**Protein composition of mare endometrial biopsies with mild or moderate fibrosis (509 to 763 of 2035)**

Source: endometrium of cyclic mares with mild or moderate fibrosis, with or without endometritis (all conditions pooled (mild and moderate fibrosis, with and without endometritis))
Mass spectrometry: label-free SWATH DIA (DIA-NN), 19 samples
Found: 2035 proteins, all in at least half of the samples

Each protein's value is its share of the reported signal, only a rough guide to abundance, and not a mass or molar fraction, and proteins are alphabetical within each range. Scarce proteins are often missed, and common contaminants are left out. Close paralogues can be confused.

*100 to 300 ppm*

| gene | description |
| --- | --- |
| A0A3Q2HFM8 | Peptidase S1 domain-containing protein |
| A0A3Q2I380 | TPD52 like 2 |
| ACADS | Short-chain specific acyl-CoA dehydrogenase, mitochondrial |
| ACP1 | Low molecular weight phosphotyrosine protein phosphatase |
| ACSS3 | Acyl-CoA synthetase short-chain family member 3, mitochondrial |
| ACTR1A | Actin related protein 1A |
| ADD1 | Alpha-adducin |
| ADD3 | Adducin 3 |
| AK2 | Adenylate kinase 2, mitochondrial |
| ALDH16A1 | Aldehyde dehydrogenase family 16 member A1 |
| ALDH1A2 | Aldehyde dehydrogenase 1 family member A2 |
| ALDH3A2 | Aldehyde dehydrogenase |
| ALPL | Alkaline phosphatase |
| AOC3 |  |
| AP2A2 | AP-2 complex subunit alpha |
| AP2S1 | AP complex subunit sigma |
| API5 |  |
| ARCN1 | Coatomer subunit delta |
| ARPC2 | Arp2/3 complex 34 kDa subunit |
| ARPC5 | Actin-related protein 2/3 complex subunit 5 |
| ATP5PD | ATP synthase peripheral stalk subunit d, mitochondrial |
| ATP5PO | ATP synthase peripheral stalk subunit OSCP, mitochondrial |
| ATP6V0A1 |  |
| BAX | Apoptosis regulator BAX |
| BICC1 |  |
| BLMH | Bleomycin hydrolase |
| C1QBP | Complement component 1 Q subcomponent-binding protein, mitochondrial |
| CANX | Calnexin |
| CAPN1 | Calpain-1 catalytic subunit |
| CAPZA1 | F-actin-capping protein subunit alpha |
| CAPZB | F-actin-capping protein subunit beta |
| CAVIN1 | Caveolae associated protein 1 |
| CBFB | Core-binding factor subunit beta |
| CCAR1 | Cell division cycle and apoptosis regulator protein 1 |
| CCAR2 | Cell cycle and apoptosis regulator 2 |
| CCT2 | T-complex protein 1 subunit beta |
| CD109 | CD109 antigen |
| CDC37 | Hsp90 co-chaperone Cdc37 |
| CFH | Complement factor H |
| CFI | Complement factor I |
| CHID1 | Chitinase domain-containing protein 1 |
| CISD2 | CDGSH iron-sulfur domain-containing protein 2 |
| CKAP4 | Cytoskeleton associated protein 4 |
| CNN1 | Calponin |
| CNPY2 |  |
| COL1A2 | Collagen type I alpha 2 chain |
| COPE | Coatomer subunit epsilon |
| CORO1B | Coronin |
| COX4I1 | Cytochrome c oxidase subunit 4 isoform 1, mitochondrial |
| CPNE1 | Copine-1 |
| CPT2 | Carnitine O-palmitoyltransferase 2, mitochondrial |
| CRABP2 | Cellular retinoic acid binding protein 2 |
| CRYL1 | Crystallin lambda 1 |
| CRYZ | Quinone oxidoreductase |
| CTBP1 | C-terminal-binding protein 1 |
| CTNNA1 | Catenin alpha-1 |
| CTNNBL1 | Beta-catenin-like protein 1 |
| CTNND1 | Catenin delta 1 |
| CTSZ | Cathepsin Z |
| CYB5A | Cytochrome b5 |
| DCTN2 | Dynactin subunit 2 |
| DDOST | Dolichyl-diphosphooligosaccharide--protein glycosyltransferase 48 kDa subunit |
| DLAT | Dihydrolipoamide acetyltransferase component of pyruvate dehydrogenase complex |
| DPP3 | Dipeptidyl peptidase 3 |
| ECI1 | Enoyl-CoA delta isomerase 1, mitochondrial |
| EFHD1 | EF-hand domain family member D1 |
| EIF4A1 | RNA helicase |
| EIF4A3 | Eukaryotic initiation factor 4A-III |
| EIF4H | Eukaryotic translation initiation factor 4H |
| EPHX2 | Bifunctional epoxide hydrolase 2 |
| FASN | Fatty acid synthase |
| FBL | Fibrillarin |
| FBLN1 | Fibulin-1 |
| FH | Fumarate hydratase, mitochondrial |
| FKBP2 | peptidylprolyl isomerase |
| FLNB | Filamin B |
| FSCN1 | Fascin |
| FUCA1 | Alpha-L-fucosidase |
| G3BP1 | Ras GTPase-activating protein-binding protein 1 |
| GDA | Guanine deaminase |
| GET3 | Guided entry of tail-anchored proteins factor 3, ATPase |
| GFPT1 | glutamine--fructose-6-phosphate transaminase (isomerizing) |
| GFUS | GDP-L-fucose synthase |
| GLOD4 | Glyoxalase domain containing 4 |
| GLRX3 | Glutaredoxin 3 |
| GNAI2 | Guanine nucleotide-binding protein G(i) subunit alpha-2 |
| GNB1 | G protein subunit beta 1 |
| GOT1 | Aspartate aminotransferase, cytoplasmic |
| GSTA4 | glutathione transferase |
| GYG1 | glycogenin glucosyltransferase |
| HCFC1 | Host cell factor 1 |
| HDGFL3 | HDGF like 3 |
| HEXB | Beta-hexosaminidase |
| HINT1 | Histidine triad nucleotide binding protein 1 |
| HNRNPA0 | Heterogeneous nuclear ribonucleoprotein A0 |
| HNRNPH3 | Heteroous nuclear ribonucleoprotein H3 |
| HNRNPL | Heteroous nuclear ribonucleoprotein L |
| HNRNPM | Heterogeneous nuclear ribonucleoprotein M |
| HNRNPUL2 | Heterogeneous nuclear ribonucleoprotein U-like protein 2 |
| HPRT1 | Hypoxanthine phosphoribosyltransferase |
| HSD17B4 | Peroxisomal multifunctional enzyme type 2 |
| HSPA4 | Heat shock 70 kDa protein 4 |
| HTRA1 | Serine protease HTRA1 |
| IMPA1 | Inositol-1-monophosphatase |
| IQGAP2 | IQ motif containing GTPase activating protein 2 |
| ITGB1 | Integrin beta |
| ITIH1 | Inter-alpha-trypsin inhibitor heavy chain H1 |
| ITIH4 | Inter-alpha-trypsin inhibitor heavy chain 4 |
| KARS1 | Lysine--tRNA ligase |
| KNG1 | Thiol proteinase inhibitor |
| KPNB1 | Importin subunit beta-1 |
| LASP1 | LIM and SH3 domain protein 1 |
| LETM1 | Mitochondrial proton/calcium exchanger protein |
| LIN7C | Lin-7 homolog C, crumbs cell polarity complex component |
| LOC100059239 | C4a anaphylatoxin |
| LSM3 | U6 snRNA-associated Sm-like protein LSm3 |
| LYPLA1 | Acyl-protein thioesterase 1 |
| MACROH2A2 | MacroH2A.2 histone |
| MAOA | Amine oxidase [flavin-containing] A |
| MAPK1 | Mitogen-activated protein kinase |
| MARCKSL1 | MARCKS-related protein |
| MARS1 | Methionine--tRNA ligase, cytoplasmic |
| ME2 | Malic enzyme |
| MECP2 | Methyl-CpG-binding protein 2 |
| MOGS | Mannosyl-oligosaccharide glucosidase |
| MTAP | S-methyl-5'-thioadenosine phosphorylase |
| MYH10 | Myosin-10 |
| MYLK | Myosin light chain kinase, smooth muscle |
| NAGK | N-acetyl-D-glucosamine kinase |
| NAP1L1 | Nucleosome assembly protein 1 like 1 |
| NEDD8 | Ubiquitin-like protein NEDD8 |
| NIBAN2 | Protein Niban 2 |
| NME1 | Nucleoside diphosphate kinase |
| NOP56 | Nucleolar protein 56 |
| NPEPPS | Aminopeptidase |
| NRAS | small monomeric GTPase |
| NUCB1 | Nucleobindin-1 |
| OLFML1 | Olfactomedin like 1 |
| OXSR1 | Serine/threonine-protein kinase OSR1 |
| PABPC1 | Polyadenylate-binding protein |
| PAFAH1B1 | Platelet-activating factor acetylhydrolase IB subunit alpha |
| PAFAH1B2 | Platelet-activating factor acetylhydrolase IB subunit alpha2 |
| PALM | Paralemmin-1 |
| PCMT1 | Protein-L-isoaspartate O-methyltransferase |
| PDCD4 | Programmed cell death protein 4 |
| PDCD6 | Programmed cell death protein 6 |
| PDHA1 | Pyruvate dehydrogenase E1 component subunit alpha |
| PDLIM1 | PDZ and LIM domain 1 |
| PEPD | Xaa-Pro dipeptidase |
| PGLS | 6-phosphogluconolactonase |
| PGRMC2 | Membrane-associated progesterone receptor component 1 |
| PHGDH | D-3-phosphoglycerate dehydrogenase |
| PI4KA | E2 ubiquitin-conjugating enzyme |
| PLG | Plasminogen |
| PLS3 | Plastin-3 |
| PPID | Peptidyl-prolyl cis-trans isomerase D |
| PPM1H | Protein phosphatase, Mg2+/Mn2+ dependent 1H |
| PPP2R1A | Protein phosphatase 2 scaffold subunit Aalpha |
| PRKAR1A | cAMP-dependent protein kinase type I-alpha regulatory subunit |
| PRPF19 | Pre-mRNA-processing factor 19 |
| PSMA2 | Proteasome subunit alpha type |
| PSMA7 | Proteasome subunit alpha type |
| PSMB1 | Proteasome subunit beta type-1 |
| PSMB4 | Proteasome subunit beta |
| PSMC1 | 26S proteasome regulatory subunit 4 |
| PSMC3 | 26S proteasome regulatory subunit 6A |
| PSMC6 | 26S proteasome regulatory subunit 10B |
| PSMD14 | 26S proteasome non-ATPase regulatory subunit 14 |
| PTPA | Serine/threonine-protein phosphatase 2A activator |
| RAB14 | Ras-related protein Rab-14 |
| RAB2A | RAB2A, member RAS onco family |
| RAB3D | Ras-related protein Rab-3 |
| RALB | small monomeric GTPase |
| RARS1 | Arginine--tRNA ligase, cytoplasmic |
| RBBP4 | RB binding protein 4, chromatin remodeling factor |
| RBM3 | RNA-binding protein 3 |
| RCN1 | Reticulocalbin-1 |
| RCN3 | Reticulocalbin-3 |
| RNPS1 | RNA-binding protein with serine-rich domain 1 |
| RPL10 | Ribosomal protein L10 |
| RPL19 | Ribosomal protein L19 |
| RPL23 | Large ribosomal subunit protein uL14 |
| RPL3 | Large ribosomal subunit protein uL3 |
| RPL32 | 60S ribosomal protein L32 |
| RPL34 | Large ribosomal subunit protein eL34 |
| RPL36 | 60S ribosomal protein L36 |
| RPL38 | Large ribosomal subunit protein eL38 |
| RPN1 | Dolichyl-diphosphooligosaccharide--protein glycosyltransferase subunit 1 |
| RPRD1B | Regulation of nuclear pre-mRNA domain-containing protein |
| RPS10 | Small ribosomal subunit protein eS10 |
| RPS17 | Small ribosomal subunit protein eS17 |
| RRBP1 | Ribosome-binding protein 1 |
| RSU1 | Ras suppressor protein 1 |
| RTCB | RNA-splicing ligase RtcB homolog |
| RTRAF | RNA transcription, translation and transport factor protein |
| RUVBL2 | RuvB-like helicase |
| S100G | Protein S100-G |
| SAFB | Scaffold attachment factor B |
| SAP18 | Histone deacetylase complex subunit SAP18 |
| SARS1 | Serine--tRNA ligase, cytoplasmic |
| SCARB2 | Scavenger receptor class B member 2 |
| SCEL | Sciellin |
| SDHB | Succinate dehydrogenase [ubiquinone] iron-sulfur subunit, mitochondrial |
| SEC31A | Protein transport protein Sec31A |
| SELENOH | Selenoprotein H |
| SEPTIN9 | Septin 9 |
| SERPINB6 | Serpin B6 |
| SERPINB9 | Serpin B8 |
| SERPIND1 | Serpin family D member 1 |
| SERPINF1 | Serpin family F member 1 |
| SERPINF2 | Serpin family F member 2 |
| SH3GL1 | Endophilin-A2 |
| SKP1 | S-phase kinase-associated protein 1 |
| SLC25A3 |  |
| SNRPA | U1 small nuclear ribonucleoprotein A |
| SNRPD1 | Small nuclear ribonucleoprotein Sm D1 |
| SNRPG | Small nuclear ribonucleoprotein G |
| SNU13 | NHP2-like protein 1 |
| SNX12 | Sorting nexin 12 |
| SNX2 | Sorting nexin-2 |
| SNX3 | Sorting nexin-3 |
| SOD3 | Superoxide dismutase [Cu-Zn] |
| SORBS2 | Sorbin and SH3 domain containing 2 |
| SPTBN1 | Spectrin beta chain |
| SRRT | Serrate RNA effector molecule homolog |
| SRSF11 | Serine and arginine rich splicing factor 11 |
| SSB | La ribonucleoprotein |
| SUCLG2 | Succinate--CoA ligase [GDP-forming] subunit beta, mitochondrial |
| SYPL1 | Synaptophysin like 1 |
| TCP1 | T-complex protein 1 subunit alpha |
| TGFBI | Transforming growth factor-beta-induced protein ig-h3 |
| THY1 | Thy-1 membrane glycoprotein |
| THYN1 | Thymocyte nuclear protein 1 |
| TMOD3 | Tropomodulin 3 |
| TOP2B | DNA topoisomerase 2 |
| TPM2 | Tropomyosin alpha-4 chain |
| TPPP3 | Tubulin polymerization-promoting protein family member 3 |
| TRA2B | Transformer-2 protein homolog beta |
| TSN | Translin |
| TTC38 | Tetratricopeptide repeat protein 38 |
| TTLL12 | Tubulin tyrosine ligase like 12 |
| TXNDC12 | Thioredoxin domain-containing protein 12 |
| TXNRD1 |  |
| U2AF1 | U2 small nuclear RNA auxiliary factor 1 |
| U2AF2 | Splicing factor U2AF subunit |
| UBA2 | SUMO-activating enzyme subunit 2 |
| UGP2 | UTP--glucose-1-phosphate uridylyltransferase |
| UTRN | Utrophin |
| VDAC1 | Non-selective voltage-gated ion channel VDAC1 |
| VNN2 |  |
| VPS26A | VPS26 retromer complex component A |
| VPS29 | Vacuolar protein sorting-associated protein 29 |
| VPS4B | Vacuolar protein sorting 4 homolog B |
| XPNPEP1 | Xaa-Pro aminopeptidase 1 |
| ZNF207 | Zinc finger protein 207 |